**Library-matched metabolites in roots of germinating maize (Zea mays) seedlings**

Maize seeds were sprouted, and their roots were sampled at four successive time points without any microbial inoculation. Extracts were profiled by LC-MS/MS, and compounds were named by matching fragment spectra against public spectral libraries.

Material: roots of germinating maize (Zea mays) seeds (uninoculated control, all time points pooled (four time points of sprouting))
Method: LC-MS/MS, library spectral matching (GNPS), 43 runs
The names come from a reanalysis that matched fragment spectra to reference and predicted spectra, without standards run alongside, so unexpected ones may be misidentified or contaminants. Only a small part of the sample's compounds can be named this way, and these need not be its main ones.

Molecule	Runs identified in
Pantothenic acid	42/43
Feruloylputrescine	39/43
Feruloyltyramine	38/43
N-Acetylproline	14/43
Lumichrome	11/43
Syringic acid	5/43

Two phenolamides, feruloylputrescine and feruloyltyramine, are ferulic acid conjugated to amines. They are typical maize defence and cell-wall-related metabolites and were matched in most runs. Lumichrome is a breakdown product of riboflavin and a known root-associated signalling compound.